**Rattus norvegicus Angptl4 – Angiopoietin-related protein 4 [Q6TMA8]**

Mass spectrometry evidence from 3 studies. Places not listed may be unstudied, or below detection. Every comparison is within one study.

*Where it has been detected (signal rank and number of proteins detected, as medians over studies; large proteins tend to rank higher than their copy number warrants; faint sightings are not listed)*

• urine  no. 1100 of 1900 (1 study)

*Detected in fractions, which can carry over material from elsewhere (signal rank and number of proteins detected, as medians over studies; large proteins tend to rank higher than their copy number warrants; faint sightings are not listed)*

• cortical neurons, cell surface  no. 160 of 830 (1 study)

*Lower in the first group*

• angiotumoroid (tumor cells plus microvascular fragments) vs microvascular fragment spheroid [angiotumoroids of primary rat breast tumor cells co-cultured with adipose-derived microvascular fragments in low-attachment culture vs spheroids of rat adipose-derived microvascular fragments grown in low-attachment culture]: quantified only in MVF spheroid (n=4)